Protein FAM3C (FAM3C) in Homo sapiens (entries 1 to 264 of 1058)

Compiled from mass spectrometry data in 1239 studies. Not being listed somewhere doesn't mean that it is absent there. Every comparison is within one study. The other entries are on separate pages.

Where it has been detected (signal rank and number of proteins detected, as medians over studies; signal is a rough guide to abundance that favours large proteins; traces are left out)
• amniotic fluid cells; no. 140 of 1800 (3 studies, 120 to 920)
• cerebrospinal fluid; no. 100 of 720 (33 studies, middle half 84 to 130)
• aqueous humor; no. 110 of 780 (5 studies, 87 to 170)
• PEO1 cells; no. 340 of 6300 (1 study)
• H441 cells; no. 370 of 7600 (3 studies, 190 to 420)
• Capan-2 cells; no. 220 of 2400 (3 studies, 160 to 260)
• vitreous humor; no. 120 of 600 (4 studies, 49 to 150)
• bile duct; no. 340 of 4600 (1 study)
• ABC-1 cells; no. 290 of 3300 (1 study)
• Calu-3 cells; no. 440 of 7400 (2 studies, 250 to 620)
• HPAF-II cells; no. 280 of 2700 (3 studies, 160 to 410)
• EBC-1 cells; no. 390 of 5000 (2 studies, 210 to 580)
• astrocytes (Homo sapiens with Severe acute respiratory syndrome coronavirus 2); no. 460 of 5600 (1 study)
• pancreatic cancer cell lines; no. 370 of 3500 (1 study)
• astrocytes (Homo sapiens with Human immunodeficiency virus 1 with Severe acute respiratory syndrome coronavirus 2); no. 480 of 5600 (1 study)
• N/TERT-1 keratinocytes; no. 550 of 6900 (1 study)
• pancreatic ductal adenocarcinoma xenograft (Homo sapiens with Mus musculus); no. 380 of 2800 (1 study)
• Calu-3 cells (Homo sapiens with Severe acute respiratory syndrome coronavirus 2); no. 640 of 7400 (4 studies, 550 to 1000)
• AsPC-1 cells; no. 480 of 4000 (3 studies, 420 to 980)
• MKN45 cells; no. 380 of 2400 (1 study)
• iPSC-derived endothelial cells; no. 660 of 6700 (1 study)
• induced hepatocytes; no. 620 of 5900 (1 study)
• articular chondrocytes; no. 700 of 7200 (1 study)
• OVCAR-3 cells; no. 720 of 7300 (3 studies, 660 to 1400)
• iPSC-derived dopaminergic neurons; no. 800 of 8800 (1 study)
• valve interstitial cells; no. 760 of 7600 (1 study)
• jejunal enterocytes; no. 700 of 6200 (1 study)
• uterine fluid; no. 440 of 2400 (1 study)
• differentiated neural progenitor cells; no. 700 of 5900 (1 study)
• A431 cells; no. 720 of 6200 (4 studies, 320 to 930)
• blood serum; no. 280 of 920 (2 studies, 260 to 300)
• intestine; no. 440 of 2200 (1 study)
• patient-derived glioblastoma cells; no. 600 of 4100 (1 study)
• SK-BR-3 cells; no. 700 of 5600 (3 studies, 380 to 1300)
• bronchial epithelial cells; no. 590 of 3700 (3 studies, 580 to 1700)
• SCC-25 cells; no. 560 of 3300 (1 study)
• SNU-387 cells; no. 780 of 6300 (2 studies, 610 to 940)
• prostate cancer cells; no. 820 of 7100 (3 studies, 680 to 2200)
• osteoblasts; no. 830 of 7100 (1 study)
• cholangiocytes; no. 870 of 7500 (1 study)
• MCF7 and T47D cells; no. 880 of 7400 (1 study)
• kidney tubular epithelial cells; no. 980 of 9200 (1 study)
• proximal tubular epithelial cells; no. 820 of 6400 (1 study)
• tumor; no. 830 of 6200 (1 study)
• jejunal mucosa; no. 850 of 6400 (1 study)
• HSMM-C3 cells; no. 690 of 4100 (1 study)
• MDA-MB-231-LM2 cells; no. 810 of 5600 (1 study)
• SNU-C5 cells; no. 990 of 8000 (1 study)
• KM12SM cells; no. 920 of 6700 (1 study)
• SNU-C5 cells (Homo sapiens with Escherichia coli); no. 1100 of 9100 (1 study)
• PL45 cells; no. 570 of 2500 (1 study)
• Huh7 cells (Homo sapiens with MERS coronavirus); no. 960 of 6900 (1 study)
• cultured adipocytes; no. 920 of 6000 (1 study)
• Ishikawa cells; no. 870 of 5400 (2 studies, 580 to 1200)
• OV231 cells; no. 1000 of 7200 (1 study)
• low-grade serous ovarian carcinoma cell lines; no. 890 of 5500 (1 study)
• synovial fibroblasts; no. 770 of 4100 (2 studies, 490 to 1000)
• HCT116 cells; no. 870 of 5300 (33 studies, middle half 510 to 980)
• skin organoid epidermis; no. 1000 of 7100 (1 study)
• H1975 cells; no. 660 of 3000 (1 study)
• placenta barrier model; no. 1000 of 7000 (1 study)
• coronary artery smooth muscle cells; no. 730 of 3600 (2 studies, 630 to 830)
• TT cells; no. 1100 of 8100 (1 study)
• RD cells; no. 1100 of 7700 (2 studies, 1000 to 1100)
• Panc 10.05 cells; no. 900 of 5500 (1 study)
• cartilage chondrocytes; no. 680 of 3100 (1 study)
• Huh7 cells (Homo sapiens with Dengue virus); no. 540 of 1800 (1 study)
• KM12C cells; no. 1000 of 6800 (1 study)
• SNU-423 cells; no. 1000 of 6600 (1 study)
• IMR-90 cells; no. 1100 of 7500 (1 study)
• intestinal organoid monolayers (Homo sapiens with microbial community); no. 1000 of 6300 (1 study)
• urine; no. 450 of 1300 (10 studies, middle half 320 to 540)
• KMS-34 cells; no. 860 of 4700 (1 study)
• JSQ-3 cells; no. 720 of 3300 (1 study)
• pancreatic islets; no. 860 of 4700 (3 studies, 650 to 1300)
• BxPC-3 cells; no. 620 of 2400 (1 study)
• OCI-Ly1 cells; no. 1100 of 7900 (1 study)
• HCC827 cells; no. 870 of 4500 (2 studies, 360 to 1400)
• CFPAC-1 cells; no. 610 of 2200 (2 studies, 560 to 650)
• MFM223 and MDA-MB-231 cells; no. 1100 of 6900 (1 study)
• pancreatic duct-like organoids; no. 940 of 5200 (2 studies, 830 to 1000)
• duodenum; no. 480 of 1300 (2 studies, 340 to 620)
• SW480 cells; no. 1100 of 6900 (7 studies, 800 to 2800)
• RH36 cells; no. 860 of 4300 (1 study)
• Flp-In T-REx 293 cells; no. 1200 of 8300 (1 study)
• hepatic stellate cells; no. 1100 of 6400 (1 study)
• 1411H cells; no. 620 of 2100 (1 study)
• motor cortex; no. 750 of 3000 (1 study)
• placental villi; no. 780 of 3200 (1 study)
• pericytes (Homo sapiens with Severe acute respiratory syndrome coronavirus 2); no. 1100 of 6500 (1 study)
• exocrine pancreas; no. 1100 of 5800 (2 studies, 770 to 1300)
• SK-MEL-28 cells; no. 1200 of 7000 (2 studies, 1100 to 1300)
• mitral valve; no. 770 of 3000 (1 study)
• Hs 578T cells; no. 1100 of 5800 (1 study)
• SW1990 cells; no. 1200 of 7000 (1 study)
• NCI-H1975 cells; no. 1100 of 5500 (2 studies, 970 to 1200)
• blood plasma; no. 390 of 740 (4 studies, 240 to 580)
• bone marrow plasma cells; no. 1000 of 4900 (2 studies, 680 to 1400)
• RPMI-8226 cells; no. 1000 of 4900 (3 studies, 350 to 2700)
• jejunal enteroids; no. 1200 of 6700 (1 study)
• HCT-15 cells; no. 1100 of 5900 (2 studies, 540 to 1700)
• HT-1080 cells; no. 1200 of 6600 (4 studies, 1000 to 1600)
• 3D intestinal model; no. 480 of 1100 (1 study)
• BPH1 cells; no. 580 of 1600 (1 study)
• iPSC-derived myoblasts; no. 1100 of 5700 (1 study)
• sputum; no. 650 of 1900 (2 studies, 580 to 720)
• gastric cancer cell lines; no. 1300 of 7500 (1 study)
• craniopharyngioma; no. 890 of 3600 (1 study)
• JHOC-5 cells; no. 1200 of 6900 (2 studies, 1100 to 1400)
• H4 cells; no. 1100 of 5100 (1 study)
• prostate cancer organoids; no. 1300 of 7100 (1 study)
• organotypic epidermis; no. 1200 of 6700 (1 study)
• colon cancer cells; no. 1200 of 6100 (1 study)
• NCI-H23 cells; no. 1100 of 5400 (2 studies, 970 to 1200)
• HT-29 cells; no. 1300 of 7100 (6 studies, 660 to 2100)
• limbal epithelial stem cells; no. 960 of 4100 (1 study)
• tumor pericytes; no. 1100 of 5600 (1 study)
• HPAC cells; no. 740 of 2400 (3 studies, 680 to 1000)
• THP-1 macrophages (Homo sapiens with Vaccinia virus); no. 1300 of 7200 (1 study)
• OVSAHO cells; no. 1100 of 5000 (1 study)
• HLE-B3 cells; no. 1000 of 4600 (1 study)
• myotubes; no. 920 of 3700 (2 studies, 560 to 1300)
• CaOV3 cells; no. 1100 of 5000 (1 study)
• WM239A cells; no. 1300 of 7200 (1 study)
• Merkel cell carcinoma xenograft tumor (Homo sapiens with Mus musculus); no. 1600 of 11000 (1 study)
• hTERT RPE-1 cells; no. 1400 of 7800 (2 studies, 1300 to 1400)
• H1299 cells; no. 1300 of 7500 (2 studies, 700 to 2000)
• AMO-1 cells; no. 970 of 3900 (2 studies, 580 to 1400)
• BT-20 cells; no. 1200 of 6000 (2 studies, 1100 to 1300)
• mesangial cells; no. 1300 of 6800 (1 study)
• naive pluripotent stem cells; no. 1000 of 4300 (1 study)
• bronchial epithelial cells (Homo sapiens with Severe acute respiratory syndrome coronavirus 2); no. 1100 of 5400 (1 study)
• KURAMOCHI cells; no. 1100 of 5100 (1 study)
• SCC61 cells; no. 900 of 3300 (1 study)
• pancreatic tumor; no. 1400 of 7600 (3 studies, 970 to 1400)
• dermal fibroblasts; no. 1200 of 5300 (10 studies, middle half 920 to 1400)
• RC-K8 cells; no. 1400 of 7800 (1 study)
• OKF6/TERT1 cells; no. 1000 of 4100 (1 study)
• BeWo b30 cells; no. 1000 of 4000 (1 study)
• RMG-1 cells; no. 810 of 2500 (1 study)
• Huh7 cells; no. 1400 of 7200 (11 studies, middle half 770 to 1700)
• pheochromocytoma cells; no. 970 of 3600 (1 study)
• luminal progenitor cells; no. 1200 of 5800 (1 study)
• pericytes (Homo sapiens with Human immunodeficiency virus 1 with Severe acute respiratory syndrome coronavirus 2); no. 1300 of 6500 (1 study)
• NCI-H660 cells; no. 1600 of 9500 (1 study)
• renal proximal tubular epithelial cells; no. 1400 of 7500 (1 study)
• HEK293 Flp-In cells; no. 1500 of 8400 (1 study)
• A375 cells; no. 1300 of 6000 (13 studies, middle half 1200 to 1500)
• LS1034 cells; no. 1400 of 7900 (1 study)
• A375R cells; no. 1200 of 5600 (1 study)
• placenta; no. 660 of 1600 (1 study)
• intestinal epithelial cell monolayers; no. 1200 of 5500 (1 study)
• renal proximal tubular epithelial cells (Homo sapiens with BK polyomavirus); no. 1400 of 7500 (1 study)
• DKFZ-BT66 cells; no. 1300 of 5700 (1 study)
• HaCaT cells (Homo sapiens with Human alphaherpesvirus 1); no. 1300 of 5800 (1 study)
• aortic valve; no. 1000 of 3800 (1 study)
• bone marrow stromal cells; no. 900 of 2800 (2 studies, 890 to 900)
• keratinocytes; no. 1100 of 4100 (6 studies, 550 to 2400)
• 3D intestinal model (Homo sapiens with Entamoeba histolytica); no. 600 of 1200 (1 study)
• Huh7 cells (Homo sapiens with SARS coronavirus); no. 1400 of 6500 (1 study)
• placental villi (Homo sapiens with Zika virus); no. 970 of 3200 (1 study)
• SQ20B cells; no. 970 of 3200 (1 study)
• VM-Cub-1 cells; no. 840 of 2400 (1 study)
• CuFi-5 cells; no. 1000 of 3700 (1 study)
• SKOV3-IP1 cells; no. 1400 of 6300 (1 study)
• AC16 cells; no. 1400 of 6500 (2 studies, 1200 to 1500)
• HaCaT cells; no. 1300 of 5800 (5 studies, 520 to 1800)
• lung microvascular endothelial cells; no. 1200 of 4600 (1 study)
• bone marrow mesenchymal stem cells; no. 1100 of 4000 (3 studies, 350 to 1400)
• NCI-H929 cells; no. 1600 of 8500 (1 study)
• pancreatic stellate cells; no. 1100 of 4200 (1 study)
• pancreatic neuroendocrine neoplasm; no. 1500 of 7000 (1 study)
• fibroblasts; no. 1300 of 5700 (6 studies, 1200 to 2300)
• mesenchymal stem cells; no. 1200 of 4800 (4 studies, 1000 to 2600)
• HK-2 cells; no. 1200 of 4600 (2 studies)
• urothelial cells (Homo sapiens with BK polyomavirus); no. 1500 of 7500 (1 study)
• Huh7 cells (Homo sapiens with Severe acute respiratory syndrome coronavirus 2); no. 1400 of 5900 (2 studies, 770 to 2000)
• amnion; no. 820 of 2100 (1 study)
• hepatic progenitor cells; no. 1000 of 3400 (1 study)
• germinal vesicle oocytes; no. 1400 of 6000 (1 study)
• Huh7 cells (Homo sapiens with Poliovirus); no. 760 of 1800 (1 study)
• aortic smooth muscle cells; no. 1300 of 5300 (1 study)
• stratum corneum; no. 1100 of 3500 (1 study)
• Flp-In 293 cells; no. 1600 of 7700 (1 study)
• pancreatic β-like cell spheroids; no. 870 of 2400 (1 study)
• astrocytes; no. 1200 of 4800 (2 studies, 740 to 1800)
• urothelial cells; no. 1600 of 7500 (1 study)
• CHME3 cells; no. 1100 of 3800 (1 study)
• glioma stem cells; no. 1500 of 7000 (3 studies, 1300 to 1600)
• bronchial epithelial cells (Homo sapiens with Severe acute respiratory syndrome-related coronavirus); no. 1300 of 5400 (1 study)
• hESC-derived organoids; no. 1500 of 7200 (1 study)
• HSC-6 cells; no. 1000 of 3200 (1 study)
• adipose-derived stem cells; no. 1000 of 3100 (1 study)
• SCaBER cells; no. 1400 of 5400 (1 study)
• LM2 cells; no. 1600 of 7400 (1 study)
• ovarian clear cell carcinoma cells; no. 1500 of 6100 (1 study)
• LGG275 astrocytoma cells; no. 1400 of 5300 (1 study)
• OECM-1 cells; no. 1500 of 6700 (1 study)
• BEAS-2B cells; no. 1300 of 5100 (2 studies, 1100 to 1600)
• HFF-1 cells; no. 1300 of 4700 (4 studies, 550 to 2100)
• mammary xenograft tumor (Homo sapiens with Mus musculus); no. 1700 of 8100 (1 study)
• patient-derived tumoroids; no. 1500 of 6600 (1 study)
• prostate tumor orthograft (Homo sapiens with Mus musculus); no. 1000 of 3000 (1 study)
• granulosa cells; no. 1300 of 4600 (3 studies, 1200 to 2200)
• trophoblast stem cells; no. 1400 of 5200 (2 studies, 1300 to 1500)
• MDA-MB-435 cells; no. 860 of 2000 (1 study)
• MD55A3 cells; no. 1700 of 7700 (1 study)
• temporal artery; no. 1200 of 4200 (1 study)
• iPSC-derived cardiac cells; no. 1600 of 6800 (1 study)
• exocrine pancreas parenchyma; no. 950 of 2500 (1 study)
• ChiPS4 cells; no. 1200 of 3900 (1 study)
• 1BR3-hTERT cells; no. 1600 of 7400 (1 study)
• 1321N1 cells; no. 2000 of 11000 (1 study)
• gingival fibroblasts (Homo sapiens with Human alphaherpesvirus 1); no. 1400 of 5200 (1 study)
• SUIT-2.028 cells; no. 810 of 1700 (1 study)
• enteroids; no. 1500 of 6300 (1 study)
• saliva; no. 580 of 900 (1 study)
• HMy2.C1R cells; no. 1700 of 7700 (1 study)
• T24 cells; no. 1500 of 5700 (3 studies, 1400 to 2700)
• BT-474 cells; no. 1500 of 5600 (3 studies, 1100 to 2300)
• meibomian gland carcinoma cells; no. 1200 of 3800 (1 study)
• testicular peritubular cells; no. 990 of 2600 (2 studies, 800 to 1200)
• SW620 cells; no. 1600 of 6800 (3 studies, 1200 to 3200)
• OMM2.3 cells; no. 1100 of 3300 (1 study)
• lung adenocarcinoma cells; no. 1600 of 7100 (2 studies, 1100 to 2200)
• MRC-5 cells (Homo sapiens with Simian adenovirus Y25 with Severe acute respiratory syndrome coronavirus 2); no. 1500 of 5900 (1 study)
• WI-38 cells; no. 980 of 2500 (1 study)
• Huh7 cells (Homo sapiens with Zika virus); no. 830 of 1800 (1 study)
• HCC1937 cells; no. 1300 of 4100 (1 study)
• endothelial colony forming cells; no. 1800 of 8300 (1 study)
• 293T cells; no. 1700 of 7600 (1 study)
• U251 cells; no. 1500 of 5400 (3 studies, 1200 to 4200)
• iPSC-derived midbrain dopaminergic neurons; no. 1600 of 6800 (2 studies, 1400 to 1800)
• SU.86.86 cells; no. 1800 of 7900 (1 study)
• ES-2 cells; no. 1400 of 4800 (1 study)
• HEK293A cells; no. 1300 of 4400 (1 study)
• chorionic villi; no. 780 of 1500 (1 study)
• podocytes; no. 1100 of 2900 (1 study)
• pluripotent stem cells; no. 1500 of 5600 (1 study)
• QBI-293 cells; no. 1700 of 7000 (1 study)
• epidermis; no. 860 of 1900 (1 study)
• SEM cells; no. 1800 of 8100 (1 study)
• NIH:OVCAR-3 cells; no. 1400 of 4900 (1 study)
• bone marrow mesenchymal stromal cells; no. 1400 of 4800 (2 studies, 1200 to 1600)
• DKFZ-BT40 cells; no. 1500 of 5600 (1 study)
• HPNE cells; no. 1400 of 4900 (1 study)
• gingival epithelial cells; no. 680 of 1100 (1 study)
• HBLAK cells; no. 990 of 2400 (1 study)
• semen; no. 860 of 1800 (1 study)
• induced pluripotent stem cells; no. 1700 of 7300 (18 studies, middle half 1400 to 2000)
• bone marrow mesenchymal progenitor cells; no. 1200 of 3500 (1 study)
• Huh-7 Lunet cells; no. 1100 of 2700 (1 study)
• T-REx-293 cells; no. 1700 of 7100 (2 studies, 1100 to 2300)
• dermal microvascular endothelial cells; no. 1700 of 6700 (2 studies, 1600 to 1700)
• HFFF2 cells (Homo sapiens with Human betaherpesvirus 5); no. 1700 of 6800 (1 study)
• MCF10A cells; no. 1600 of 6000 (8 studies, middle half 1200 to 1900)
• 293T cells (Homo sapiens with Severe acute respiratory syndrome coronavirus 2); no. 1800 of 7600 (1 study)
• olfactory neuroepithelial cells; no. 1100 of 2900 (1 study)
• skeletal muscle myotubes; no. 1200 of 3400 (2 studies, 850 to 1600)
• HUVEC; no. 1700 of 6500 (5 studies, 780 to 2300)
• cultured cancer cells; no. 1900 of 8300 (1 study)
• retinal pigment epithelium; no. 1700 of 7100 (1 study)
• cytotrophoblast progenitor cells; no. 1100 of 2900 (1 study)
• pericytes; no. 1700 of 6500 (1 study)